Title: RHTO_04759 (C2 domain protein) in Rhodotorula toruloides

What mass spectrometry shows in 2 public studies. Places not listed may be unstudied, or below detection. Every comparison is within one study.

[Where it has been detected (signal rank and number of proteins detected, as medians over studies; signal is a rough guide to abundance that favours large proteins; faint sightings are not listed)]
• cultured cells [rank 1900 of 2800 (1 study)]

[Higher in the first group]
• Rhodotorula toruloides CBS 14 cells grown in batch bioreactor cultures under nitrogen limitation; xylose vs glucose as sole carbon source: 4.6-fold (n=3)
• Rhodotorula toruloides cells grown on xylose in batch bioreactors; 120 h stationary phase vs 48 h exponential phase: 2.8-fold (n=3)
• Rhodotorula toruloides cells grown on xylose in batch bioreactors; 168 h late stationary phase vs 48 h exponential phase: 3.5-fold (n=3)

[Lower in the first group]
• Rhodotorula toruloides cells grown on xylose in batch bioreactors; adapted strain with 20 mmol/L H2O2 (171 h) vs parental strain without H2O2 (168 h), both in late stationary phase: 1.5-fold (n=3)